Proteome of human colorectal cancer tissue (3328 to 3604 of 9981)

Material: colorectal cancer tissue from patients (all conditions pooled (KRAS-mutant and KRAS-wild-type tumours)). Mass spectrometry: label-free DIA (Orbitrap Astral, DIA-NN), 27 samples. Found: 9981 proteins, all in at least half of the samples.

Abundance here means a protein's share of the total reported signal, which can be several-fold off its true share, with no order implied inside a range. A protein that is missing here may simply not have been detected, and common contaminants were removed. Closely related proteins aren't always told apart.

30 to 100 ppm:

| Symbol | Name |
| --- | --- |
| ABCC3 | ATP-binding cassette sub-family C member 3 |
| ABLIM1 | Actin-binding LIM protein 1 |
| ADAM9 | Disintegrin and metalloproteinase domain-containing protein 9 |
| CD38 | ADP-ribosyl cyclase/cyclic ADP-ribose hydrolase 1 |
| CPQ | Carboxypeptidase Q |
| DIAPH2 | Protein diaphanous homolog 2 |
| ELMO1 | Engulfment and cell motility protein 1 |
| ERBIN | Erbin |
| FARP1 | FERM, ARHGEF and pleckstrin domain-containing protein 1 |
| GABARAPL2 | Gamma-aminobutyric acid receptor-associated protein-like 2 |
| GIPC2 | PDZ domain-containing protein GIPC2 |
| GSTM1 | Glutathione S-transferase Mu 1 |
| GSTZ1 | Maleylacetoacetate isomerase |
| KEAP1 | Kelch-like ECH-associated protein 1 |
| MAIP1 | m-AAA protease-interacting protein 1, mitochondrial |
| MED20 | Mediator of RNA polymerase II transcription subunit 20 |
| MMP2 | 72 kDa type IV collagenase |
| MRPS25 | Small ribosomal subunit protein mS25 |
| MYG1 | MYG1 exonuclease |
| MYO18B | Unconventional myosin-XVIIIb |
| NEK9 | Serine/threonine-protein kinase Nek9 |
| NES | Nestin |
| PCDH1 | Protocadherin-1 |
| PLCB2 | 1-phosphatidylinositol 4,5-bisphosphate phosphodiesterase beta-2 |
| PM20D2 | Xaa-Arg dipeptidase |
| POLR2A | DNA-directed RNA polymerase II subunit RPB1 |
| PPM1F | Protein phosphatase 1F |
| PPP1R21 | Protein phosphatase 1 regulatory subunit 21 |
| PRKAB1 | 5'-AMP-activated protein kinase subunit beta-1 |
| PTGR2 | Prostaglandin reductase 2 |
| SCAMP4 | Secretory carrier-associated membrane protein 4 |
| STEEP1 | STING ER exit protein |
| TPRKB | EKC/KEOPS complex subunit TPRKB |
| USP24 | Ubiquitin carboxyl-terminal hydrolase 24 |
| WDR55 | WD repeat-containing protein 55 |

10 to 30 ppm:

| Gene name | Protein |
| --- | --- |
| AAK1 | AP2-associated protein kinase 1 |
| AASDHPPT | L-aminoadipate-semialdehyde dehydrogenase-phosphopantetheinyl transferase |
| ABCB7 | Iron-sulfur clusters transporter ABCB7, mitochondrial |
| ABCF3 | ATP-binding cassette sub-family F member 3 |
| ABHD16A | Phosphatidylserine lipase ABHD16A |
| AGPAT2 | 1-acyl-sn-glycerol-3-phosphate acyltransferase beta |
| ALDH1A3 | Retinaldehyde dehydrogenase 3 |
| ALG1 | Chitobiosyldiphosphodolichol beta-mannosyltransferase |
| ALOX15 | Polyunsaturated fatty acid lipoxygenase ALOX15 |
| ANPEP | Aminopeptidase N |
| APP | Amyloid-beta precursor protein |
| ARFGEF3 | Brefeldin A-inhibited guanine nucleotide-exchange protein 3 |
| ARMC1 | Armadillo repeat-containing protein 1 |
| ASCC2 | Activating signal cointegrator 1 complex subunit 2 |
| ASF1A | Histone chaperone ASF1A |
| ASH2L | Set1/Ash2 histone methyltransferase complex subunit ASH2 |
| ASNS | Asparagine synthetase [glutamine-hydrolyzing] |
| ATP6V1F | V-type proton ATPase subunit F |
| ATP8B1 | Phospholipid-transporting ATPase IC |
| BABAM2 | BRISC and BRCA1-A complex member 2 |
| BAIAP2 | BAR/IMD domain-containing adapter protein 2 |
| BAIAP2L1 | BAR/IMD domain-containing adapter protein 2-like 1 |
| BCL10 | B-cell lymphoma/leukemia 10 |
| BPHL | Serine hydrolase BPHL |
| BUD31 | Protein BUD31 homolog |
| C1RL | Complement C1r subcomponent-like protein |
| C2CD5 | C2 domain-containing protein 5 |
| C7 | Complement component C7 |
| CASP4 | Caspase-4 |
| CD276 | CD276 antigen |
| CD5L | CD5 antigen-like |
| CDA | Cytidine deaminase |
| CDKN2AIP | CDKN2A-interacting protein |
| CHD8 | Chromodomain-helicase-DNA-binding protein 8 |
| CILP | Cartilage intermediate layer protein 1 |
| CLMN | Calmin |
| CLPB | Mitochondrial disaggregase |
| CLUH | Clustered mitochondria protein homolog |
| CNNM4 | Metal transporter CNNM4 |
| CNOT3 | CCR4-NOT transcription complex subunit 3 |
| CNRIP1 | CB1 cannabinoid receptor-interacting protein 1 |
| COMMD4 | COMM domain-containing protein 4 |
| COMMD6 | COMM domain-containing protein 6 |
| COMTD1 | Catechol O-methyltransferase domain-containing protein 1 |
| CPSF2 | Cleavage and polyadenylation specificity factor subunit 2 |
| CRYM | Ketimine reductase mu-crystallin |
| CYBA | Cytochrome b-245 light chain |
| CYP20A1 | Cytochrome P450 20A1 |
| DAP | Death-associated protein 1 |
| DCAF8 | DDB1- and CUL4-associated factor 8 |
| DDX27 | Probable ATP-dependent RNA helicase DDX27 |
| DGKA | Diacylglycerol kinase alpha |
| DHX30 | ATP-dependent RNA helicase DHX30 |
| DPP9 | Dipeptidyl peptidase 9 |
| DST | Dystonin |
| DTD1 | D-aminoacyl-tRNA deacylase 1 |
| ECM1 | Extracellular matrix protein 1 |
| EFL1 | Elongation factor-like GTPase 1 |
| EIF2B5 | Translation initiation factor eIF2B subunit epsilon |
| ELP1 | Elongator complex protein 1 |
| ENOSF1 | Mitochondrial enolase superfamily member 1 |
| EPS8 | Epidermal growth factor receptor kinase substrate 8 |
| ERC1 | ELKS/Rab6-interacting/CAST family member 1 |
| ESF1 | ESF1 homolog |
| ETFDH | Electron transfer flavoprotein-ubiquinone oxidoreductase, mitochondrial |
| EXOC1 | Exocyst complex component 1 |
| EXOC2 | Exocyst complex component 2 |
| F9 | Coagulation factor IX |
| FAF1 | FAS-associated factor 1 |
| FAM186A | Protein FAM186A |
| FNBP1 | Formin-binding protein 1 |
| FNBP1L | Formin-binding protein 1-like |
| FNDC3A | Fibronectin type-III domain-containing protein 3A |
| FOXRED1 | FAD-dependent oxidoreductase domain-containing protein 1 |
| FPGT | Fucose-1-phosphate guanylyltransferase |
| FTSJ3 | pre-rRNA 2'-O-ribose RNA methyltransferase FTSJ3 |
| FXN | Frataxin, mitochondrial |
| GALNT1 | Polypeptide N-acetylgalactosaminyltransferase 1 |
| GET4 | Golgi to ER traffic protein 4 homolog |
| GIMAP4 | GTPase IMAP family member 4 |
| GNG2 | Guanine nucleotide-binding protein G(I)/G(S)/G(O) subunit gamma-2 |
| GNG5 | Guanine nucleotide-binding protein G(I)/G(S)/G(O) subunit gamma-5 |
| GNG7 | Guanine nucleotide-binding protein G(I)/G(S)/G(O) subunit gamma-7 |
| GNL1 | Guanine nucleotide-binding protein-like 1 |
| GOLGA2 | Golgin subfamily A member 2 |
| GOLT1B | Vesicle transport protein GOT1B |
| GPC1 | Glypican-1 |
| GPKOW | G-patch domain and KOW motifs-containing protein |
| HCCS | Holocytochrome c-type synthase |
| HDAC7 | Histone deacetylase 7 |
| HEATR1 | HEAT repeat-containing protein 1 |
| HERC4 | Probable E3 ubiquitin-protein ligase HERC4 |
| HGH1 | Protein HGH1 homolog |
| HID1 | Protein HID1 |
| HIGD2A | HIG1 domain family member 2A, mitochondrial |
| HMOX1 | Heme oxygenase 1 |
| HNRNPLL | Heterogeneous nuclear ribonucleoprotein L-like |
| HOOK1 | Protein Hook homolog 1 |
| HSD17B2 | 17-beta-hydroxysteroid dehydrogenase type 2 |
| HSPBP1 | Hsp70-binding protein 1 |
| HYI | Putative hydroxypyruvate isomerase |
| IGHV3-64D | Immunoglobulin heavy variable 3-64D |
| IGHV3-72 | Immunoglobulin heavy variable 3-72 |
| IGHV3-9 | Immunoglobulin heavy variable 3-9 |
| IGHV4-28 | Immunoglobulin heavy variable 4-28 |
| IGHV5-10-1 | Immunoglobulin heavy variable 5-10-1 |
| IGKV1D-33/IGKV1-33 | Immunoglobulin kappa variable 1D-33 |
| IGLV1-40 | Immunoglobulin lambda variable 1-40 |
| IK | Protein Red |
| IMPDH1 | Inosine-5'-monophosphate dehydrogenase 1 |
| ING4 | Inhibitor of growth protein 4 |
| IRF3 | Interferon regulatory factor 3 |
| IVNS1ABP | Influenza virus NS1A-binding protein |
| IWS1 | Protein IWS1 homolog |
| KAZN | Kazrin |
| KDM2A | Lysine-specific demethylase 2A |
| LPA | Apolipoprotein(a) |
| LRSAM1 | E3 ubiquitin-protein ligase LRSAM1 |
| LY75 | Lymphocyte antigen 75 |
| MAP1LC3A | Microtubule-associated protein 1 light chain 3 alpha |
| MAPKAPK2 | MAP kinase-activated protein kinase 2 |
| MBD2 | Methyl-CpG-binding domain protein 2 |
| MFGE8 | Lactadherin |
| MFN2 | Mitofusin-2 |
| MIA3 | Transport and Golgi organization protein 1 homolog |
| MPP1 | 55 kDa erythrocyte membrane protein |
| MPZL1 | Myelin protein zero-like protein 1 |
| MRPL10 | Large ribosomal subunit protein uL10m |
| MRPL16 | Large ribosomal subunit protein uL16m |
| MRPL20 | Large ribosomal subunit protein bL20m |
| MRPL53 | Large ribosomal subunit protein mL53 |
| MRPS10 | Small ribosomal subunit protein uS10m |
| MRPS17 | Small ribosomal subunit protein uS17m |
| MRPS26 | Small ribosomal subunit protein mS26 |
| MRPS33 | Small ribosomal subunit protein mS33 |
| MRPS35 | Small ribosomal subunit protein mS35 |
| MSH6 | DNA mismatch repair protein Msh6 |
| MSRA | Mitochondrial peptide methionine sulfoxide reductase |
| MTM1 | Myotubularin |
| MTX1 | Metaxin-1 |
| MUC12 | Mucin-12 |
| MYBPC1 | Myosin-binding protein C, slow-type |
| NCF1 | Neutrophil cytosol factor 1 |
| NCK2 | Cytoplasmic protein NCK2 |
| NIP7 | 60S ribosome subunit biogenesis protein NIP7 homolog |
| NKRF | NF-kappa-B-repressing factor |
| NOTCH3 | Neurogenic locus notch homolog protein 3 |
| NOXO1 | NADPH oxidase organizer 1 |
| NRDC | Nardilysin |
| NTMT1 | N-terminal Xaa-Pro-Lys N-methyltransferase 1 |
| NUBP2 | Cytosolic Fe-S cluster assembly factor NUBP2 |
| NUDCD2 | NudC domain-containing protein 2 |
| NUP37 | Nucleoporin Nup37 |
| OAS2 | 2'-5'-oligoadenylate synthase 2 |
| OVCA2 | Esterase OVCA2 |
| PDE4D | 3',5'-cyclic-AMP phosphodiesterase 4D |
| PDPR | Pyruvate dehydrogenase phosphatase regulatory subunit, mitochondrial |
| PDS5A | Sister chromatid cohesion protein PDS5 homolog A |
| PDZD11 | PDZ domain-containing protein 11 |
| PES1 | Pescadillo homolog |
| PIGS | GPI-anchor transamidase component PIGS |
| POLG2 | DNA polymerase subunit gamma-2 |
| POLR2F | DNA-directed RNA polymerases I, II, and III subunit RPABC2 |
| PPP1R18 | Phostensin |
| PPP2R5E | Serine/threonine-protein phosphatase 2A 56 kDa regulatory subunit epsilon isoform |
| PPP6R3 | Serine/threonine-protein phosphatase 6 regulatory subunit 3 |
| PPWD1 | Peptidylprolyl isomerase domain and WD repeat-containing protein 1 |
| PRP4K | Serine/threonine-protein kinase PRP4 homolog |
| PRPF3 | U4/U6 small nuclear ribonucleoprotein Prp3 |
| PTPRK | Receptor-type tyrosine-protein phosphatase kappa |
| PUM3 | Pumilio homolog 3 |
| QNG1 | Queuosine 5'-phosphate N-glycosylase/hydrolase |
| RAB9A | Ras-related protein Rab-9A |
| RECK | Reversion-inducing cysteine-rich protein with Kazal motifs |
| REPS1 | RalBP1-associated Eps domain-containing protein 1 |
| RETSAT | All-trans-retinol 13,14-reductase |
| RFC2 | Replication factor C subunit 2 |
| RFTN1 | Raftlin |
| RIC8A | Chaperone Ric-8A |
| RIPK1 | Receptor-interacting serine/threonine-protein kinase 1 |
| RNMT | mRNA cap guanine-N(7) methyltransferase |
| RPS4Y1 | Small ribosomal subunit protein eS4, Y isoform 1 |
| RRS1 | Ribosome biogenesis regulatory protein homolog |
| SCAF4 | SR-related and CTD-associated factor 4 |
| SCN10A | Sodium channel protein type 10 subunit alpha |
| SEH1L | Nucleoporin SEH1 |
| SERPINA4 | Kallistatin |
| SGCD | Delta-sarcoglycan |
| SH2D3A | SH2 domain-containing protein 3A |
| SHOC2 | Leucine-rich repeat protein SHOC-2 |
| SIPA1 | Signal-induced proliferation-associated protein 1 |
| SKIC2 | Superkiller complex protein 2 |
| SLC39A11 | Zinc transporter ZIP11 |
| SMARCB1 | SWI/SNF-related matrix-associated actin-dependent regulator of chromatin subfamily B member 1 |
| SMC2 | Structural maintenance of chromosomes protein 2 |
| SMC4 | Structural maintenance of chromosomes protein 4 |
| SMIM20 | Small integral membrane protein 20 |
| SMN1 | Survival motor neuron protein |
| SNAP29 | Synaptosomal-associated protein 29 |
| SNF8 | Vacuolar-sorting protein SNF8 |
| SOWAHC | Ankyrin repeat domain-containing protein SOWAHC |
| SP110 | Sp110 nuclear body protein |
| SPAG16 | Sperm-associated antigen 16 protein |
| SPECC1 | Cytospin-B |
| SPINT2 | Kunitz-type protease inhibitor 2 |
| SPTLC2 | Serine palmitoyltransferase 2 |
| SSH3 | Protein phosphatase Slingshot homolog 3 |
| ST6GAL1 | Beta-galactoside alpha-2,6-sialyltransferase 1 |
| STAMBP | STAM-binding protein |
| STAT2 | Signal transducer and activator of transcription 2 |
| STBD1 | Starch-binding domain-containing protein 1 |
| STK10 | Serine/threonine-protein kinase 10 |
| STX4 | Syntaxin-4 |
| SULT1E1 | Sulfotransferase 1E1 |
| SVIL | Supervillin |
| SZT2 | KICSTOR complex protein SZT2 |
| TACO1 | Translational activator of cytochrome c oxidase 1 |
| TAOK3 | Serine/threonine-protein kinase TAO3 |
| TEX264 | Testis-expressed protein 264 |
| THBS2 | Thrombospondin-2 |
| THSD4 | Thrombospondin type-1 domain-containing protein 4 |
| TMEM256 | Transmembrane protein 256 |
| TMEM70 | Transmembrane protein 70, mitochondrial |
| TNFRSF1B | Tumor necrosis factor receptor superfamily member 1B |
| TNPO3 | Transportin-3 |
| TOP2A | DNA topoisomerase 2-alpha |
| TOR1AIP2 | Torsin-1A-interacting protein 2 |
| TP53RK | EKC/KEOPS complex subunit TP53RK |
| TPX2 | Targeting protein for Xklp2 |
| TRADD | Tumor necrosis factor receptor type 1-associated DEATH domain protein |
| TRIP10 | Cdc42-interacting protein 4 |
| TRIP11 | Thyroid receptor-interacting protein 11 |
| TUBGCP2 | Gamma-tubulin complex component 2 |
| UBE3C | Ubiquitin-protein ligase E3C |
| UBL4A | Ubiquitin-like protein 4A |
| UBLCP1 | Ubiquitin-like domain-containing CTD phosphatase 1 |
| UBXN6 | UBX domain-containing protein 6 |
| VKORC1L1 | Vitamin K epoxide reductase complex subunit 1-like protein 1 |
| WDR43 | WD repeat-containing protein 43 |
| XPO7 | Exportin-7 |
| YLPM1 | YLP motif-containing protein 1 |
| YTHDF1 | YTH domain-containing family protein 1 |